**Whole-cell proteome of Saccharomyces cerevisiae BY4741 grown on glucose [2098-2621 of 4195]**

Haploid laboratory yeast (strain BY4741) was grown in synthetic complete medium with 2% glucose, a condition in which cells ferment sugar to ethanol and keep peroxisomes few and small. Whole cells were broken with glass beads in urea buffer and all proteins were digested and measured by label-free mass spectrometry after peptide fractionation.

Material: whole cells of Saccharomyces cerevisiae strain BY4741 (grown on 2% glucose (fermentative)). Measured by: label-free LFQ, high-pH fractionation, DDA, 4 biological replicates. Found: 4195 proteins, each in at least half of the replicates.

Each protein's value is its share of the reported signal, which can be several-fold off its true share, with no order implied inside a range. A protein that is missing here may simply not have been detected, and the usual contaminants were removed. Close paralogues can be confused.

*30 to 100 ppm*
AAT1 (Aspartate aminotransferase, mitochondrial); ABD1 (mRNA cap guanine-N(7) methyltransferase); ACL4 (Assembly chaperone of RPL4); ACS1 (Acetyl-coenzyme A synthetase 1); ADH2 (Alcohol dehydrogenase 2); AEP2 (ATPase expression protein 2, mitochondrial); AIM22 (Putative lipoate-protein ligase A); AIM23 (Altered inheritance of mitochondria protein 23, mitochondrial); AIM6 (Altered inheritance of mitochondria protein 6); ALG11 (GDP-Man:Man(3)GlcNAc(2)-PP-Dol alpha-1,2-mannosyltransferase); ALG12 (Dol-P-Man:Man(7)GlcNAc(2)-PP-Dol alpha-1,6-mannosyltransferase).
ALG13 (UDP-N-acetylglucosamine transferase subunit ALG13); ANP1 (Mannan polymerase II complex ANP1 subunit); ANR2 (Uncharacterized protein ANR2); APA2 (Diadenosine 5',5'''-P1,P4-tetraphosphate phosphorylase 2); APL5 (AP-3 complex subunit delta); ARE2 (Sterol O-acyltransferase 2); ARG3 (Ornithine carbamoyltransferase); ARL3 (ADP-ribosylation factor-like protein 3); ARP7 (Actin-related protein 7); ASG1 (Activator of stress genes 1); ASM4 (Nucleoporin ASM4).
ATG18 (Autophagy-related protein 18); ATG7 (Ubiquitin-like modifier-activating enzyme ATG7); ATM1 (Iron-sulfur clusters transporter ATM1, mitochondrial); BCP1 (Protein BCP1); BET4 (Geranylgeranyl transferase type-2 subunit alpha); BMS1 (Ribosome biogenesis protein BMS1); BSP1 (F-actin capping regulator BSP1); BUD17 (Putative pyridoxal kinase BUD17); BUD3 (Bud site selection protein 3); CAT5 (5-demethoxyubiquinone hydroxylase, mitochondrial); CCA1 (CCA tRNA nucleotidyltransferase, mitochondrial).
CCH1 (Calcium-channel protein CCH1); CDC123 (Translation initiation factor eIF2 assembly protein); CDC25 (Cell division control protein 25); CDD1 (Cytidine deaminase); CFT2 (Cleavage factor two protein 2); CNS1 (Hsp70/Hsp90 co-chaperone CNS1); COG4 (Conserved oligomeric Golgi complex subunit 4); COG6 (Conserved oligomeric Golgi complex subunit 6); COQ11 (MIOREX complex component 2); COQ2 (4-hydroxybenzoate polyprenyltransferase, mitochondrial); COX19 (Cytochrome c oxidase assembly protein COX19).
CPD1 (2',3'-cyclic-nucleotide 3'-phosphodiesterase); CST26 (2-acyl-1-lysophosphatidylinositol acyltransferase); CST6 (ATF/CREB activator 2); CTF3 (Inner kinetochore subunit CTF3); CTF4 (DNA polymerase alpha-binding protein); CTS1 (Endochitinase); DAL3 (Ureidoglycolate lyase); DCK1 (DOCK-like protein 1); DGK1 (CTP-dependent diacylglycerol kinase 1); DJP1 (DnaJ-like protein 1); DOM34 (Protein DOM34).
DPH1 (2-(3-amino-3-carboxypropyl)histidine synthase subunit 1); DRS1 (ATP-dependent RNA helicase DRS1); EAF1 (Chromatin modification-related protein EAF1); EAF3 (Chromatin modification-related protein EAF3); ECM21 (Protein ECM21); EFM5 (Protein-lysine N-methyltransferase EFM5); EGH1 (Ergosteryl-beta-glucosidase); ELC1 (Elongin-C); EMW1 (Essential for maintenance of the cell wall protein 1); ENP1 (Essential nuclear protein 1); ERG1 (Squalene epoxidase ERG1).
ESF1 (Pre-rRNA-processing protein ESF1); EXO70 (Exocyst complex component EXO70); FAA3 (Long-chain-fatty-acid--CoA ligase 3); FAD1 (Flavin adenine dinucleotide synthase); FMP10 (Uncharacterized mitochondrial membrane protein FMP10); FMP45 (SUR7 family protein FMP45); FSH3 (Family of serine hydrolases 3); FUN30 (ATP-dependent helicase FUN30); FUS3 (Mitogen-activated protein kinase FUS3); FYV8 (Protein FYV8); GAA1 (GPI transamidase component GAA1).
GAB1 (GPI transamidase component GAB1); GAS3 (Probable 1,3-beta-glucanosyltransferase GAS3); GCN2 (eIF-2-alpha kinase GCN2); GEA2 (ARF guanine-nucleotide exchange factor 2); GIP3 (GLC7-interacting protein 3); GLE2 (mRNA export factor GLE2); GON7 (EKC/KEOPS complex subunit GON7); GPN2 (GPN-loop GTPase 2); GPX1 (Glutathione peroxidase-like peroxiredoxin 1); GTS1 (Protein GTS1); HEL2 (E3 ubiquitin-protein ligase HEL2).
HIS2 (Histidinol-phosphatase); HIS6 (1-(5-phosphoribosyl)-5-[(5-phosphoribosylamino)methylideneamino] imidazole-4-carboxamide isomerase); HPR1 (THO complex subunit HPR1); HRR25 (Casein kinase I homolog HRR25); HSE1 (Class E vacuolar protein-sorting machinery protein HSE1); HSM3 (DNA mismatch repair protein HSM3); HUL5 (E3 ubiquitin-protein ligase HUL5); ICP55 (Intermediate cleaving peptidase 55); IES3 (Ino eighty subunit 3); IES5 (Ino eighty subunit 5); IGO1 (mRNA stability protein IGO1).
IMD2 (Inosine-5'-monophosphate dehydrogenase 2); IMH1 (Golgin IMH1); INM1 (Inositol monophosphatase 1); IOC2 (ISWI one complex protein 2); IRC15 (Increased recombination centers protein 15); IRC22 (Increased recombination centers protein 22); ISA2 (Iron-sulfur assembly protein 2); ISU1 (Iron sulfur cluster assembly protein 1, mitochondrial); ISW2 (ISWI chromatin-remodeling complex ATPase ISW2); IVY1 (Protein IVY1); KAE1 (tRNA N6-adenosine threonylcarbamoyltransferase).
KIN1 (Serine/threonine protein kinase KIN1); KRE5 (Killer toxin-resistance protein 5); KSS1 (Mitogen-activated protein kinase KSS1); LAC1 (Ceramide synthase LAC1); LAG1 (Ceramide synthase LAG1); LAM5 (Membrane-anchored lipid-binding protein LAM5); LEM3 (Phospholipid-transporting ATPase accessory subunit LEM3); LOA1 (Lysophosphatidic acid:oleoyl-CoA acyltransferase 1); LRG1 (Rho-GTPase-activating protein LRG1); LSM12 (Protein LSM12); LSM3 (LSM complex subunit LSM3).
LST8 (Target of rapamycin complex subunit LST8); MAD1 (Spindle assembly checkpoint component MAD1); MBP1 (Transcription factor MBP1); MCM1 (Pheromone receptor transcription factor); MCM5 (Minichromosome maintenance protein 5); MCM6 (DNA replication licensing factor MCM6); MDL1 (ATP-dependent permease MDL1, mitochondrial); MDV1 (Mitochondrial division protein 1); MED11 (Mediator of RNA polymerase II transcription subunit 11); MET18 (DNA repair/transcription protein MET18/MMS19); MET8 (Siroheme biosynthesis protein MET8).
MHP1 (MAP-homologous protein 1); MIC26 (MICOS subunit MIC26); MIG1 (Regulatory protein MIG1); MKS1 (Negative regulator of RAS-cAMP pathway); MNN1 (Alpha-1,3-mannosyltransferase MNN1); MOG1 (Nuclear import protein MOG1); MOT1 (TATA-binding protein-associated factor MOT1); MOT3 (Transcriptional activator/repressor MOT3); MPP10 (U3 small nucleolar RNA-associated protein MPP10); MRP49 (Large ribosomal subunit protein mL61); MRPL16 (Large ribosomal subunit protein uL16m).
MRPL20 (Large ribosomal subunit protein mL58); MRPL36 (Large ribosomal subunit protein bL31m); MRPL4 (Large ribosomal subunit protein uL29m); MRPL51 (Large ribosomal subunit protein mL43); MRPL6 (Large ribosomal subunit protein uL6m); MRS1 (Mitochondrial RNA-splicing protein MRS1); MRX9 (MIOREX complex component 9); MSF1 (Phenylalanine--tRNA ligase, mitochondrial); MSH2 (DNA mismatch repair protein MSH2); MSL5 (Branchpoint-bridging protein); MSO1 (Protein MSO1).
MSP1 (Outer mitochondrial transmembrane helix translocase); MSY1 (Tyrosine--tRNA ligase, mitochondrial); MVP1 (Sorting nexin MVP1); MYO1 (Myosin-1); MZM1 (Mitochondrial zinc maintenance protein 1, mitochondrial); NAM9 (Small ribosomal subunit protein uS4m); NHP2 (H/ACA ribonucleoprotein complex subunit NHP2); NNT1 (Protein N-terminal and lysine N-methyltransferase EFM7); NOP6 (Nucleolar protein 6); NOP9 (Nucleolar protein 9); NPR1 (Nitrogen permease reactivator protein).
NTE1 (Lysophospholipase NTE1); NUP1 (Nucleoporin NUP1); NUP116 (Nucleoporin NUP116/NSP116); NUP85 (Nucleoporin NUP85); NUT1 (Mediator of RNA polymerase II transcription subunit 5); NUT2 (Mediator of RNA polymerase II transcription subunit 10); OCA1 (Putative tyrosine-protein phosphatase OCA1); OCA4 (Protein OCA4); OCH1 (Initiation-specific alpha-1,6-mannosyltransferase); OST2 (Dolichyl-diphosphooligosaccharide--protein glycosyltransferase subunit OST2); PAM16 (Mitochondrial import inner membrane translocase subunit TIM16).
PBS2 (MAP kinase kinase PBS2); PBY1 (Probable tubulin--tyrosine ligase PBY1); PET54 (Protein PET54); PEX19 (Peroxisomal membrane protein import receptor PEX19); PFK26 (6-phosphofructo-2-kinase 1); PGC1 (Phosphatidylglycerol phospholipase C); PHA2 (Probable prephenate dehydratase); PHO85 (Cyclin-dependent protein kinase PHO85); PHO91 (Low-affinity phosphate transporter PHO91); PHR1 (Deoxyribodipyrimidine photo-lyase, mitochondrial); PIS1 (CDP-diacylglycerol--inositol 3-phosphatidyltransferase).
POF1 (Nicotinamide mononucleotide adenylyltransferase); PPM1 (Leucine carboxyl methyltransferase 1); PSP1 (Protein PSP1); PTC6 ([Pyruvate dehydrogenase [acetyl-transferring]]-phosphatase 2, mitochondrial); PTI1 (Protein PTI1); PTP1 (Tyrosine-protein phosphatase 1); PWP2 (Periodic tryptophan protein 2); RAD27 (Flap endonuclease 1); RAD50 (DNA repair protein RAD50); RAI1 (Decapping nuclease RAI1); RAV1 (Regulator of V-ATPase in vacuolar membrane protein 1).
RCF1 (Respiratory supercomplex factor 1, mitochondrial); RCK2 (Serine/threonine-protein kinase RCK2); RCN1 (Calcipressin-like protein); REF2 (RNA end formation protein 2); RGD2 (Rho-GTPase-activating protein RGD2); RIB1 (GTP cyclohydrolase-2); RIT1 (tRNA A64-2'-O-ribosylphosphate transferase); RIX7 (Ribosome biogenesis ATPase RIX7); RKM1 (Ribosomal lysine N-methyltransferase 1); ROY1 (Non-SCF-type F-box protein ROY1); RPA34 (DNA-directed RNA polymerase I subunit RPA34).
RPA43 (DNA-directed RNA polymerase I subunit RPA43); RPF1 (Ribosome production factor 1); RPL29 (Large ribosomal subunit protein eL29); RRP1 (Ribosomal RNA-processing protein 1); RRP6 (Exosome complex exonuclease RRP6); RSC2 (Chromatin structure-remodeling complex subunit RSC2); RSM18 (Small ribosomal subunit protein bS18m); RSM23 (Small ribosomal subunit protein mS29); RSM25 (Small ribosomal subunit protein mS23); RSR1 (Ras-related protein RSR1); RTS3 (Protein phosphatase type 2A regulatory subunit RTS3).
RTT103 (Regulator of Ty1 transposition protein 103); RUD3 (GRIP domain-containing protein RUD3); RXT2 (Transcriptional regulatory protein RXT2); SDC1 (COMPASS component SDC1); SDH6 (Succinate dehydrogenase assembly factor 1, mitochondrial); SEA4 (SEH-associated protein 4); SEC22 (Protein transport protein SEC22); SEC3 (Exocyst complex component SEC3); SEC8 (Exocyst complex component SEC8); SEC9 (Protein transport protein SEC9); SED5 (Integral membrane protein SED5).
SGF29 (SAGA complex subunit SGF29); SIP2 (SNF1 protein kinase subunit beta-2); SIW14 (Inositol diphosphatase SIW14); SKI6 (Exosome complex component SKI6); SLS1 (Sigma-like sequence protein 1, mitochondrial); SMB1 (Small nuclear ribonucleoprotein-associated protein B); SMC6 (Structural maintenance of chromosomes protein 6); SMD1 (Small nuclear ribonucleoprotein Sm D1); SMI1 (Cell wall assembly regulator SMI1); SMY1 (Kinesin-related protein SMY1); SNU114 (Pre-mRNA-splicing factor SNU114).
SPA2 (Protein SPA2); SPB4 (ATP-dependent rRNA helicase SPB4); SPC19 (DASH complex subunit SPC19); SRB2 (Mediator of RNA polymerase II transcription subunit 20); SRB5 (Mediator of RNA polymerase II transcription subunit 18); SRP102 (Signal recognition particle receptor subunit beta); STB5 (Protein STB5); STB6 (Protein STB6); STE20 (Serine/threonine-protein kinase STE20); STP22 (Suppressor protein STP22 of temperature-sensitive alpha-factor receptor and arginine permease); SUM1 (Suppressor of mar1-1 protein).
SUS1 (SAGA complex subunit SUS1); SWI6 (Regulatory protein SWI6); SYH1 (SMY2 homolog 2); SYN8 (Syntaxin-8); TAE1 (Alpha N-terminal protein methyltransferase 1); TAF9 (SAGA complex/transcription factor TFIID complex subunit TAF9); TAP42 (Type 2A phosphatase-associated protein 42); TAZ1 (Tafazzin); TBF1 (Protein TBF1); TCO89 (Target of rapamycin complex 1 subunit TCO89); TDA1 (Serine/threonine-protein kinase TDA1).
TFC1 (Transcription factor tau 95 kDa subunit); TFG2 (Transcription initiation factor IIF subunit beta); TIM12 (Mitochondrial import inner membrane translocase subunit TIM12); TLG1 (t-SNARE affecting a late Golgi compartment protein 1); TMA46 (Translation machinery-associated protein 46); TOP1 (DNA topoisomerase 1); TRM3 (tRNA (guanosine(18)-2'-O)-methyltransferase); TRS120 (Trafficking protein particle complex II-specific subunit 120); TSR4 (20S rRNA accumulation protein 4); TVP23 (Golgi apparatus membrane protein TVP23); UBC4 (Ubiquitin-conjugating enzyme E2 4).
URM1 (Ubiquitin-related modifier 1); UTP21 (U3 small nucleolar RNA-associated protein 21); VAM7 (Vacuolar morphogenesis protein 7); VPS25 (Vacuolar protein-sorting-associated protein 25); VPS68 (Vacuolar protein sorting-associated protein 68); VPS75 (Vacuolar protein sorting-associated protein 75); VSB1 (Vacuolar basic amino acid transporter VSB1); VTI1 (t-SNARE VTI1); YCG1 (Condensin complex subunit 3); YCK3 (Casein kinase I homolog 3); YDL057W (Putative uncharacterized protein YDL057W).
YDR239C (Uncharacterized protein YDR239C); YDR381C-A (Uncharacterized mitochondrial outer membrane protein YDR381C-A); YER034W (Uncharacterized protein YER034W); YER152C (Uncharacterized protein YER152C); YFH7 (ATP-dependent kinase YFH7); YFR016C (Uncharacterized protein YFR016C); YGL041W-A (Uncharacterized protein YGL041W-A, mitochondrial); YIF1 (Protein transport protein YIF1); YJR039W (Uncharacterized protein YJR039W); YKL100C (Probable intramembrane protease YKL100C); YLL056C (Uncharacterized protein YLL056C).
YLR177W (Uncharacterized protein YLR177W); YLR287C (Uncharacterized protein YLR287C); YML6 (Large ribosomal subunit protein uL4m); YMR124W (Uncharacterized protein YMR124W); YMR310C (Putative methyltransferase YMR310C); YOR1 (Oligomycin resistance ATP-dependent permease YOR1); YPP1 (Cargo-transport protein YPP1); YPR147C (Lipid droplet-associated triacylglycerol lipase); YPT10 (GTP-binding protein YPT10); YRA2 (RNA annealing protein YRA2); YRB30 (Ran-specific GTPase-activating protein 30).
ZNG1 (Zinc-regulated GTPase metalloprotein activator 1).

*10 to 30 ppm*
AAD16 (Putative aryl-alcohol dehydrogenase AAD16); ABZ2 (Aminodeoxychorismate lyase); APL3 (AP-2 complex subunit alpha); ARF3 (ADP-ribosylation factor 3); ARG82 (Inositol polyphosphate multikinase); ARP6 (Actin-like protein ARP6); ATE1 (Arginyl-tRNA--protein transferase 1); ATG15 (Putative lipase ATG15); ATG2 (Autophagy-related protein 2); ATG20 (Autophagy-related protein 20); AVT7 (Vacuolar amino acid transporter 7); BCH2 (Protein BCH2).
BFR2 (Protein BFR2); BOI2 (BEM1-interacting protein 2); BPT1 (Bile pigment transporter 1); BRE1 (E3 ubiquitin-protein ligase BRE1); BUD32 (EKC/KEOPS complex subunit BUD32); BUD7 (Bud site selection protein 7); CAK1 (Serine/threonine-protein kinase CAK1); CBP2 (Cytochrome B pre-mRNA-processing protein 2); CDC31 (Cell division control protein 31); CDC50 (Phospholipid-transporting ATPase accessory subunit CDC50); CFT1 (Protein CFT1); CNM67 (Chaotic nuclear migration protein 67).
CNN1 (Inner kinetochore subunit CNN1); COG7 (Conserved oligomeric Golgi complex subunit 7); COQ3 (Ubiquinone biosynthesis O-methyltransferase, mitochondrial); COQ8 (Atypical kinase COQ8, mitochondrial); COX11 (Cytochrome c oxidase assembly protein COX11, mitochondrial); CPA1 (Carbamoyl phosphate synthase arginine-specific small chain); CPP1 (Lipid-anchored plasma membrane protein CPP1); CTK3 (CTD kinase subunit gamma); CWC2 (Pre-mRNA-splicing factor CWC2); CWC21 (Pre-mRNA-splicing factor CWC21); CWC24 (Pre-mRNA-splicing factor CWC24); DFM1 (DER1-like family member protein 1).
DIM1 (Dimethyladenosine transferase); DNF3 (Probable phospholipid-transporting ATPase DNF3); DUS3 (tRNA-dihydrouridine(47) synthase [NAD(P)(+)]); EDC1 (Enhancer of mRNA-decapping protein 1); EFG1 (rRNA-processing protein EFG1); EFM1 (Protein-lysine N-methyltransferase EFM1); ELP6 (Elongator complex protein 6); ENT4 (Epsin-4); ERG24 (Delta(14)-sterol reductase ERG24); ERV2 (FAD-linked sulfhydryl oxidase ERV2); ERV46 (ER-derived vesicles protein ERV46); FDC1 (Ferulic acid decarboxylase 1).
FMP25 (Protein FMP25, mitochondrial); GAL11 (Mediator of RNA polymerase II transcription subunit 15); GAL83 (SNF1 protein kinase subunit beta-3); GCG1 (Glutathione-specific gamma-glutamylcyclotransferase); GCN5 (Histone acetyltransferase GCN5); GEP4 (Phosphatidylglycerophosphatase GEP4, mitochondrial); GEP7 (Genetic interactor of prohibitin 7, mitochondrial); GTB1 (Glucosidase 2 subunit beta); HAP5 (Transcriptional activator HAP5); HAT1 (Histone acetyltransferase type B catalytic subunit); HDA1 (Histone deacetylase HDA1); HFI1 (SAGA complex subunit HFI1).
HIF1 (HAT1-interacting factor 1); HIR2 (Protein HIR2); HOS3 (Histone deacetylase HOS3); HSH155 (U2 snRNP component HSH155); IMG2 (Large ribosomal subunit protein mL49); IMO32 (Probable alcohol acetyltransferase); KCS1 (Inositol hexakisphosphate kinase 1); KIN2 (Serine/threonine-protein kinase KIN2); KKQ8 (Probable serine/threonine-protein kinase KKQ8); KNS1 (Dual specificity protein kinase KNS1); LCP5 (U3 small nucleolar ribonucleoprotein protein LCP5); LIP5 (Lipoyl synthase, mitochondrial).
LNP1 (Endoplasmic reticulum junction formation protein lunapark); LSB1 (LAS seventeen-binding protein 1); MBR1 (Mitochondrial biogenesis regulation protein 1); MCM7 (DNA replication licensing factor MCM7); MDE1 (Methylthioribulose-1-phosphate dehydratase); MDM35 (Mitochondrial distribution and morphology protein 35); MDR1 (GTPase-activating protein GYP2); MHT1 (Homocysteine S-methyltransferase 1); MNN10 (Probable alpha-1,6-mannosyltransferase MNN10); MNN4 (Mannosyltransferase regulator 4); MPC3 (Mitochondrial pyruvate carrier 3); MRP17 (Small ribosomal subunit protein bS6m).
MRP2 (Small ribosomal subunit protein uS14m); MRPL11 (Large ribosomal subunit protein uL10m); MRPL17 (Large ribosomal subunit protein mL46); MRPL23 (Large ribosomal subunit protein uL13m); MRPL27 (Large ribosomal subunit protein mL41); MRPL31 (Large ribosomal subunit protein mL60); MRPL32 (Large ribosomal subunit protein bL32m); MRPS12 (Small ribosomal subunit protein uS12m); MRPS16 (Small ribosomal subunit protein bS16m); MRPS28 (Small ribosomal subunit protein uS15m); MRPS9 (Small ribosomal subunit protein uS9m); MSI1 (Histone-binding protein MSI1).
MTR10 (mRNA transport regulator MTR10); NAR1 (Cytosolic Fe-S cluster assembly factor NAR1); NBP35 (Cytosolic Fe-S cluster assembly factor NBP35); NBR9 (Endonuclease NBR9); NDC1 (Nucleoporin NDC1); NEO1 (Phospholipid-transporting ATPase NEO1); NMD2 (Nonsense-mediated mRNA decay protein 2); NOP13 (Nucleolar protein 13); NRG1 (Transcriptional regulator NRG1); NSA1 (Ribosome biogenesis protein NSA1); NSA2 (Ribosome biogenesis protein NSA2); NTO1 (NuA3 HAT complex component NTO1).
OSH3 (Oxysterol-binding protein homolog 3); PAM17 (Presequence translocated-associated motor subunit PAM17, mitochondrial); PCL6 (PHO85 cyclin-6); PDC5 (Pyruvate decarboxylase isozyme 2); PDR15 (ATP-dependent permease PDR15); PEP8 (Carboxypeptidase Y-deficient protein 8); PET112 (Glutamyl-tRNA(Gln) amidotransferase subunit B, mitochondrial); PEX22 (Peroxisome assembly protein 22); PHO11/PHO12 (Acid phosphatase PHO11); PHO2 (Regulatory protein PHO2); PKP2 ([Pyruvate dehydrogenase (acetyl-transferring)] kinase 2, mitochondrial); PLP2 (Phosducin-like protein 2).
POL31 (DNA polymerase delta small subunit); POM34 (Nucleoporin POM34); PRP8 (Pre-mRNA-splicing factor 8); PSD2 (Phosphatidylserine decarboxylase proenzyme 2); PSH1 (RING finger protein PSH1); PSY4 (Serine/threonine-protein phosphatase 4 regulatory subunit 2); PTH1 (Peptidyl-tRNA hydrolase); RAD1 (DNA repair protein RAD1); RAD3 (General transcription and DNA repair factor IIH helicase subunit XPD/RAD3); RAD6 (Ubiquitin-conjugating enzyme E2 2); RAM1 (Protein farnesyltransferase subunit beta); RAS1 (Ras-like protein 1).
REH1 (Cytoplasmic 60S subunit biogenesis factor REH1); REV3 (DNA polymerase zeta catalytic subunit); RFA3 (Replication factor A protein 3); RFC5 (Replication factor C subunit 5); RGC1 (Regulator of the glycerol channel 1); RGI1 (Respiratory growth induced protein 1); RHO2 (GTP-binding protein RHO2); RIM15 (Serine/threonine-protein kinase RIM15); RKM4 (Ribosomal lysine N-methyltransferase 4); RLP24 (Ribosome biogenesis protein RLP24); RLP7 (Ribosome biogenesis protein RLP7); RNA14 (mRNA 3'-end-processing protein RNA14).
RPL39 (Large ribosomal subunit protein eL39); RRI2 (COP9 signalosome complex subunit 10); RRP14 (Ribosomal RNA-processing protein 14); RRP17 (Ribosomal RNA-processing protein 17); RRP40 (Exosome complex component RRP40); RRS1 (Regulator of ribosome biosynthesis); RSC58 (Chromatin structure-remodeling complex protein RSC58); RTG3 (Retrograde regulation protein 3); RTK1 (Probable serine/threonine-protein kinase RTK1); RTP1 (RNA polymerase II assembly factor RTP1); RTT102 (Regulator of Ty1 transposition protein 102); SAM3 (S-adenosylmethionine permease SAM3).
SCS3 (Acyl-coenzyme A diphosphatase SCS3); SDS3 (Transcriptional regulatory protein SDS3); SEC10 (Exocyst complex component SEC10); SEC12 (Guanine nucleotide-exchange factor SEC12); SFC1 (Succinate/fumarate mitochondrial transporter); SIN4 (Mediator of RNA polymerase II transcription subunit 16); SIP5 (Protein SIP5); SKG3 (Protein SKG3); SLX9 (Ribosome biogenesis protein SLX9); SMC2 (Structural maintenance of chromosomes protein 2); SMC3 (Structural maintenance of chromosomes protein 3); SME1 (Small nuclear ribonucleoprotein E).
SML1 (Ribonucleotide reductase inhibitor protein SML1); SMX3 (Small nuclear ribonucleoprotein F); SNF2 (Transcription regulatory protein SNF2); SPC25 (Kinetochore protein SPC25); SPC42 (Spindle pole body component SPC42); SPC97 (Spindle pole body component SPC97); SPT7 (SAGA complex subunit SPT7); SRB4 (Mediator of RNA polymerase II transcription subunit 17); SRB6 (Mediator of RNA polymerase II transcription subunit 22); SRP40 (Suppressor protein SRP40); STP4 (Zinc finger protein STP4); STR2 (Cystathionine gamma-synthase).
TAF1 (Transcription initiation factor TFIID subunit 1); TEL1 (Serine/threonine-protein kinase TEL1); TFB3 (RNA polymerase II transcription factor B subunit 3); TFB6 (General transcription and DNA repair factor IIH subunit TFB6); TFC4 (Transcription factor tau 131 kDa subunit); TGL3 (Triacylglycerol lipase 3); TOS1 (Probable circularly permuted 1,3-beta-glucanase TOS1); TRM2 (tRNA (uracil(54)-C(5))-methyltransferase); TYW1 (S-adenosyl-L-methionine-dependent tRNA 4-demethylwyosine synthase); UBC7 (Ubiquitin-conjugating enzyme E2 7); UBX3 (UBX domain-containing protein 3); UTP25 (U3 small nucleolar RNA-associated protein 25).
UTP5 (U3 small nucleolar RNA-associated protein 5); UTR1 (NAD(+) kinase); VHC1 (Vacuolar cation-chloride cotransporter 1); VID30 (GID complex subunit 1); VPS27 (Vacuolar protein sorting-associated protein 27); VPS41 (Vacuolar protein sorting-associated protein 41); VTC5 (Vacuole transporter chaperone complex subunit 5); WHI3 (Protein WHI3); XBP1 (Transcriptional repressor XBP1); YBR225W (Uncharacterized protein YBR225W); YCR016W (Uncharacterized protein YCR016W); YDL085C-A (SERF-like protein YDL085C-A).
YHR033W (Uncharacterized protein YHR033W); YHR202W (Uncharacterized protein YHR202W); YIL055C (Uncharacterized protein YIL055C); YJL049W (Uncharacterized protein YJL049W); YLR352W (F-box protein YLR352W); YLR460C/YCR102C (Uncharacterized protein YLR460C); YMR114C (Abasic site processing protein YMR114C); YMR209C (Uncharacterized protein YMR209C); YNL040W (Putative alanyl-tRNA editing protein alaX); YNR040W (Uncharacterized protein YNR040W); YSH1 (Endoribonuclease YSH1).